== Primary metabolites in globe tomato fruit (Solanum lycopersicum) ==

Globe tomatoes bought at a grocery store were rinsed, chopped, freeze-dried and ground, and the powder was analysed for primary metabolites by gas chromatography–time-of-flight mass spectrometry after derivatization. Ripe tomato is known for high free glutamate, a key contributor to its savoury taste.

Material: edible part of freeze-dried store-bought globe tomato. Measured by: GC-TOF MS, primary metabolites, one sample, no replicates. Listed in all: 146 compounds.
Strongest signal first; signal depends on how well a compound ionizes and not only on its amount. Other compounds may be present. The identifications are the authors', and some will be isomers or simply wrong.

• Pyroglutamic acid
• Citric acid
• Glutamine
• Glutamic acid
• Aspartic acid
• Fructose
• Glucose
• Malic acid
• 4-Aminobutyric acid
• Phosphate
• Asparagine
• Pentose
• Citrulline
• Phenylalanine
• Serine
• Ethanolamine
• Dehydroascorbic acid
• Shikimic acid
• Leucine
• Alanine
• Lysine
• Isoleucine
• Ornithine
• Histidine
• Isocitric acid
• Valine
• Tryptophan
• Quinic acid
• Tyrosine
• Threonine
• Palmitic acid
• Ribose
• Serotonin
• Putrescine
• Adenosine
• Glyceric acid
• 2-Pyrrolidinone
• Ascorbic acid
• Glucose 1-phosphate
• 2-Oxoglutaric acid
• Glycerol
• Methionine
• UDP-glucuronic acid
• 6-Deoxyglucose
• Lyxose
• Citramalic acid
• Glucaric acid
• Fucose
• Proline
• Fructose 6-phosphate
• Cysteine
• Itaconic acid
• Glycerol 3-galactoside
• Glucuronic acid
• 3-Cyanoalanine
• beta-Alanine
• Glycine
• Gentiobiose
• Glucose 6-phosphate
• Threonic acid
• Galactinol
• Phosphoethanolamine
• O-Acetylserine
• Mucic acid
• Arabitol
• Pyrophosphate
• Nicotinic acid
• Guanosine
• Cellobiose
• 2-Isopropylmalic acid
• N-Acetylmannosamine
• Mannonic acid
• Pseudouridine
• Arachidic acid
• 4-Hydroxybenzoic acid
• Maltose
• Aconitic acid
• Homoserine
• 1,6-Anhydro-D-galactose
• alpha-Tocopherol
• 2-Hydroxyglutaric acid
• Pipecolic acid
• Levoglucosan
• Succinic acid
• Ribonic acid
• Myristic acid
• 2-Deoxyerythritol
• Urea
• MG 16:0
• Xylitol
• Maleic acid
• Heptadecanoic acid
• Nicotianamine
• Galactose 6-phosphate
• Uracil
• Glycerol 3-phosphate
• Phenylethylamine
• N6,N6,N6-Trimethyllysine
• Gluconic acid
• Lyxitol
• 2-Aminoadipic acid
• Melibiose
• N-Acetylputrescine
• Linoleic acid
• Nicotinamide
• N-Acetylgalactosamine
• 2-Ketoisocaproic acid
• 5'-Methylthioadenosine
• Cinnamic acid
• Octadecanol
• MG 18:0
• Linolenic acid
• Hydroquinone
• Guanidinosuccinic acid
• Inositol 4-phosphate
• 2,5-Dihydroxypyrazine
• Chlorogenic acid
• Mannosylglycerate
• Glycerol 2-phosphate
• Salicylic acid
• Ribulose 5-phosphate
• Stigmasterol
• Pentitol
• Dihydroxyacetone
• Uridine
• Palmitoleic acid
• Guanine
• Phenylpyruvic acid
• Erythrono-1,4-lactone
• Arbutin
• Melezitose
• Spermidine
• Squalene
• Trisaccharide
• Erythrose
• Linoleic acid methyl ester
• Malonic acid
• Coniferin
• Glutamyl-valine
• Maltotriose
• Uric acid
• Ferulic acid
• Methylmaleic acid
• Hexacosanoic acid
• Panose
• 2,3-Dihydroxybutanoic acid

Glutamine, glutamic acid and aspartic acid are prominent alongside citric acid, fructose and glucose. Pyroglutamic acid at the top forms partly from glutamine and glutamate during derivatization. Serotonin, known to occur in tomato fruit, is also detected.